Saccharomyces cerevisiae YDR131C – F-box protein YDR131C [Q03899]

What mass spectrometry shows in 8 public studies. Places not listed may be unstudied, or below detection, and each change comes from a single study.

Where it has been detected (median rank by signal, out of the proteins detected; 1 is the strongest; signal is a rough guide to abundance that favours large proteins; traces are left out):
cultured cells	rank 2100 of 3600 (4 studies, 1400 to 3100)

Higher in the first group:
wild-type Saccharomyces cerevisiae cells grown in SCD medium | tunicamycin (4 h) vs untreated | 2.5x (n=4)
whole cells of Saccharomyces cerevisiae strain BY4741 | oleate vs glucose as carbon source | 2.2x (n=4)

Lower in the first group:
Saccharomyces cerevisiae chemostat cultures at dilution rate 0.2 per hour | nitrogen limitation (C/N 30) vs carbon limitation | 1.6x (n=2)
Saccharomyces cerevisiae chemostat cultures at dilution rate 0.2 per hour | nitrogen limitation (C/N 50) vs carbon limitation | 1.6x (n=2)

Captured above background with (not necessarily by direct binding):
anti-GFP pull-downs from Saccharomyces cerevisiae cells expressing GFP or GFP-Sgt1 | GFP-Sgt1 pull-down vs GFP alone, at 30 °C | 7.1x (n=4)
anti-GFP pull-downs from Saccharomyces cerevisiae cells expressing GFP or GFP-Sgt1 | GFP-Sgt1 pull-down vs GFP alone, after heat shock at 42 °C for 30 min | 2.4x (n=4)